Lipids of the uninjured optic nerve in young adult C57BL/6J mice

Optic nerves were taken from uninjured two-month-old C57BL/6J mice of both sexes. They served as controls in a study of traumatic optic neuropathy, in which a sonication pulse to the brow ridge injures the nerve indirectly. Lipids were extracted and measured by untargeted reversed-phase liquid chromatography–tandem mass spectrometry in negative ion mode. The optic nerve is a central nervous system tract made largely of myelinated retinal ganglion cell axons.

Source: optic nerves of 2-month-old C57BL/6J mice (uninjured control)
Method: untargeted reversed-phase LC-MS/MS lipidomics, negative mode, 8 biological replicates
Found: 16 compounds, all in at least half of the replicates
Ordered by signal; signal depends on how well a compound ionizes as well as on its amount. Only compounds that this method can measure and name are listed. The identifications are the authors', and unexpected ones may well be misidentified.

| Rank | Name | Seen in |
| --- | --- | --- |
| 1 | HexCer 18:1;O2/22:0;O | 7/8 |
| 2 | HexCer 40:0;O3 | 5/8 |
| 3 | LPC 16:0 | 8/8 |
| 4 | PS 18:0_18:1 | 5/8 |
| 5 | PE P-18:0_18:1 | 7/8 |
| 6 | PC 16:0/18:1 | 8/8 |
| 7 | PC 38:4 | 4/8 |
| 8 | HexCer 42:0;O3 | 4/8 |
| 9 | PE P-18:0_22:4 | 6/8 |
| 10 | PC 18:0/18:1 | 6/8 |
| 11 | PE P-18:1_18:1 | 7/8 |
| 12 | HexCer 42:0;O4 | 4/8 |
| 13 | GlcCer 18:1;O2/24:1 | 5/8 |
| 14 | PC 34:0 | 4/8 |
| 15 | PC 40:2 | 4/8 |
| 16 | PC 16:0/16:0 | 5/8 |

Hexosylceramides with hydroxylated very-long chains lead the list, followed by LPC 16:0, PS 18:0_18:1 and the ethanolamine plasmalogen PE P-18:0_18:1. This fits a nerve rich in myelin, where galactosylceramide and plasmalogens are major membrane lipids. Ionization efficiency differs between lipid classes in negative mode, so the order across classes reflects signal strength and not relative amounts.